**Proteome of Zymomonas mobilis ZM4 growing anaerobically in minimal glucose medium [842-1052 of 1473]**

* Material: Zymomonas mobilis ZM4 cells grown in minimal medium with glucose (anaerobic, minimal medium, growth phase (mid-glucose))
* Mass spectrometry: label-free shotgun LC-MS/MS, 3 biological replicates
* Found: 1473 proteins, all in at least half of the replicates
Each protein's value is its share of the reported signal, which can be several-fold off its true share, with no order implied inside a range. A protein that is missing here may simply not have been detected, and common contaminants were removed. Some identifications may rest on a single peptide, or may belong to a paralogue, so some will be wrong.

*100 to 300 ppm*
ATP-dependent Clp protease adapter protein ClpS (clpS); Phosphate acyltransferase (plsX); Levansucrase (sacB); Aminotransferase class I and II (ZMO0002); Carbohydrate-selective porin OprB (ZMO0064); Glutaredoxin, GrxB family (ZMO0070); MobA-like NTP transferase domain-containing protein (ZMO0107); Glutamine amidotransferase of anthranilate synthase (ZMO0114); Probable branched-chain-amino-acid aminotransferase (ZMO0115); Aminoglycoside phosphotransferase (ZMO0139); RNA polymerase sigma-54 factor (ZMO0274); Stress responsive alpha-beta barrel domain protein (ZMO0305); Glycosyl transferase group 1 (ZMO0306); Riboflavin biosynthesis protein (ZMO0322); Fructose-1,6-bisphosphatase (ZMO0482); Translocation and assembly module TamB C-terminal domain-containing protein (ZMO0495); ZMO0589; Flagellar basal-body rod protein FlgC (ZMO0613); Flagella basal body P-ring formation protein FlgA (ZMO0619); ZMO0624; CRISPR-associated protein, Csy1 family (ZMO0682); SH3-like domain-containing protein (ZMO0746); Tetratricopeptide domain protein (ZMO0763); N-acetylglucosamine-6-phosphate deacetylase (ZMO0962); Heat shock protein Hsp20 (ZMO0989); Methyltransferase (ZMO1005); ABC-type transport auxiliary lipoprotein component domain-containing protein (ZMO1015).
ABC transporter related protein (ZMO1017); Preprotein translocase subunit SecD (ZMO1068); TPR repeat-containing protein (ZMO1183); Lytic transglycosylase catalytic (ZMO1186); Uncharacterized protein ZMO1242 (ZMO1242); Thymidylate kinase (ZMO1318); MscS Mechanosensitive ion channel (ZMO1331); Carboxymethylenebutenolidase (ZMO1351); UvrD/REP helicase (ZMO1484); DUF2093 domain-containing protein (ZMO1520); ZMO1553; ABC transporter related protein (ZMO1590); ZMO1622; Import inner membrane translocase subunit Tim44 (ZMO1636); DUF721 domain-containing protein (ZMO1676); L-asparaginase, type II (ZMO1683); Folate-binding protein YgfZ (ZMO1688); Purine nucleoside phosphorylase (ZMO1723); TonB-dependent siderophore receptor (ZMO1822); 2-nitropropane dioxygenase NPD (ZMO1861); Glutaredoxin (ZMO1873); SAM-dependent methyltransferase-like protein (ZMO1889); Sec translocon accessory complex subunit YajC (ZMO1898); Capsule polysaccharide biosynthesis protein (ZMO1922); DNA repair protein RecN (ZMO1956); ParB-like partition protein (ZMO1978); Capsule biosynthesis phosphatase (ZMO2017).
ZMOp32x022.

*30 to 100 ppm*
Deoxyguanosinetriphosphate triphosphohydrolase-like protein (dgtP); Bifunctional uridylyltransferase/uridylyl-removing enzyme (glnD); Gluconate permease (gntP); Imidazoleglycerol-phosphate dehydratase (hisB); Phosphoribosyl-ATP pyrophosphatase (hisE); Octanoyltransferase (lipB); Homoserine O-acetyltransferase (metXA); tRNA modification GTPase MnmE (mnmE); Formamidopyrimidine-DNA glycosylase (mutM); NAD kinase (nadK); 3-methyl-2-oxobutanoate hydroxymethyltransferase 2 (panB2); Phosphatidylserine decarboxylase proenzyme (psd); Ribosome maturation factor RimM (rimM); Ribosomal RNA large subunit methyltransferase E (rlmE).
DNA recombination protein RmuC homolog (rmuC); Ribonuclease 3 (rnc); RNA polymerase sigma factor RpoH (rpoH); Ribosomal RNA small subunit methyltransferase A (rsmA); Sucrose-6-phosphate hydrolase (sacA); Sec-independent protein translocase protein TatA (tatA); tRNA pseudouridine synthase B (truB); tRNA N6-adenosine threonylcarbamoyltransferase (tsaD); Cyclohexadienyl dehydrogenase (tyrC); ZMO0003; dITP/XTP pyrophosphatase (ZMO0013); ZMO0018; Sel1 domain protein repeat-containing protein (ZMO0026); Glyoxalase/bleomycin resistance protein/dioxygenase (ZMO0030).
Chemotaxis protein methyltransferase (ZMO0082); Uncharacterized protein (ZMO0087); Uncharacterized protein (ZMO0122); Sel1 domain protein repeat-containing protein (ZMO0137); NAD-dependent epimerase/dehydratase (ZMO0205); Helicase domain protein (ZMO0219); Putative auto-transporter adhesin head GIN domain-containing protein (ZMO0223); Methionine biosynthesis protein MetW (ZMO0224); Aspartyl protease (ZMO0267); OstA family protein (ZMO0276); Beta-barrel assembly complex subunit BamF (ZMO0325); Short-chain dehydrogenase/reductase SDR (ZMO0341); DNA helicase (ZMO0351); Phospholipid/glycerol acyltransferase (ZMO0419).
Iron-sulfur cluster assembly accessory protein (ZMO0429); Pyrimidine 5'-nucleotidase (ZMO0430); SGNH hydrolase-type esterase domain-containing protein (ZMO0445); Riboflavin biosynthesis protein RibD (ZMO0476); Uncharacterized RNA pseudouridine synthase ZMO0505 (ZMO0505); ZMO0537; Aminotransferase class I and II (ZMO0562); ATP-dependent helicase HrpB (ZMO0565); Sodium:dicarboxylate symporter (ZMO0578); Negative regulator of flagellin synthesis (ZMO0621); Cobyrinic acid ac-diamide synthase (ZMO0625); RNA polymerase, sigma 28 subunit, FliA/WhiG (ZMO0626); Flagellar motor switch protein FliM (ZMO0643); Flagellar motor switch protein FliN (ZMO0644).
Peptidase M20 (ZMO0658); Dicarboxylate transport domain-containing protein (ZMO0664); CRISPR-associated helicase Cas3 family (ZMO0681); CRISPR-associated protein, Csy2 family (ZMO0683); CRISPR-associated protein, Csy4 family (ZMO0685); Histidine phosphotransferase ChpT C-terminal domain-containing protein (ZMO0752); Gluconate 2-dehydrogenase (Acceptor) (ZMO0788); RND efflux system, outer membrane lipoprotein, NodT family (ZMO0798); Secretion protein HlyD family protein (ZMO0801); Peptidoglycan glycosyltransferase (ZMO0825); Cysteine desulfurase (ZMO0859); Cytidine deaminase (ZMO0864); Hopene-associated glycosyltransferase HpnB (ZMO0868); Methyl-accepting chemotaxis sensory transducer (ZMO0882).
Resolvase domain protein (ZMO0888); TonB-dependent receptor (ZMO0902); beta-galactosidase (ZMO0904); ABC transporter related protein (ZMO0910); diguanylate cyclase (ZMO0919); coproporphyrinogen oxidase (ZMO0951); Transcriptional regulator, TetR family (ZMO0963); Threonylcarbamoyl-AMP synthase (ZMO0999); dihydropteroate synthase (ZMO1006); Uncharacterized protein (ZMO1007); ABC transporter related protein (ZMO1029); Diguanylate cyclase/phosphodiesterase (ZMO1055); Polynucleotide adenylyltransferase region (ZMO1056); dihydroneopterin aldolase (ZMO1059).
Fe-S metabolism associated SufE (ZMO1067); Cyclic di-GMP-binding protein (ZMO1084); ZMO1090; MazG family protein (ZMO1095); Glutathione S-transferase domain protein (ZMO1118); tRNA-dihydrouridine synthase (ZMO1127); Zinc metalloprotease (ZMO1149); beta-N-acetylhexosaminidase (ZMO1171); Surface antigen (D15) (ZMO1174); 2-polyprenylphenol 6-hydroxylase (ZMO1189); ZMO1203; Nitrilase/cyanide hydratase and apolipoprotein N-acyltransferase (ZMO1207); Ferric uptake regulator, Fur family (ZMO1235); DUF3617 family protein (ZMO1248).
DNA-binding MarR family transcriptional regulator (ZMO1268); Amidohydrolase 3 (ZMO1273); Gluconate 2-dehydrogenase (Acceptor) (ZMO1284); Sugar isomerase (SIS) (ZMO1294); WavE lipopolysaccharide synthesis (ZMO1301); Tetratricopeptide repeat protein (ZMO1319); Nucleotide-binding protein ZMO1325 (ZMO1325); Metalloprotease (ZMO1341); Coproporphyrinogen-III oxidase (ZMO1364); Exodeoxyribonuclease III Xth (ZMO1401); Alpha/beta hydrolase fold protein (ZMO1406); Peptidase M22 glycoprotease (ZMO1414); Nitrilase/cyanide hydratase and apolipoprotein N-acyltransferase (ZMO1439); Acriflavin resistance protein (ZMO1527).
KpsF/GutQ family protein (ZMO1530); ZMO1531; ATPase involved in DNA repair (ZMO1536); Salt-induced outer membrane protein (ZMO1563); Pyruvate formate-lyase-activating enzyme (ZMO1569); Bacterioferritin (ZMO1586); Uncharacterized protein (ZMO1610); ZMO1654; ZMO1669; Adenine DNA glycosylase (ZMO1677); Exodeoxyribonuclease III Xth (ZMO1699); Uncharacterized protein (ZMO1728); serine O-acetyltransferase (ZMO1730); Proteinase inhibitor I42 chagasin domain-containing protein (ZMO1750).
ZMO1761; Aldo/keto reductase (ZMO1773); ABC transporter related protein (ZMO1790); Integration host factor subunit beta (ZMO1801); ZMO1810; Nitrogenase protein alpha chain (ZMO1824); Nitrogenase molybdenum-iron protein beta chain (ZMO1825); Periplasmic binding protein (ZMO1848); Ribonuclease I-like protein (ZMO1869); DUF2497 domain-containing protein (ZMO1876); Isochorismatase hydrolase (ZMO1887); ZMO1915; ZMO1918; Thiol-disulfide isomerase (ZMO1919).
Uncharacterized protein (ZMO1958); histidine kinase (ZMO1962); DUF4062 domain-containing protein (ZMO1966); beta-lactamase (ZMO1967); Sel1 domain protein repeat-containing protein (ZMO1969); ZMO1998; Uncharacterized protein (ZMO2014); ZMOp32x004; ZMOp33x004; ZMOp33x015; ZMOp33x021; ZMOp36x032; ZMOp36x038; ZMOp36x048.
ZMOp39x009; ZMOp39x027.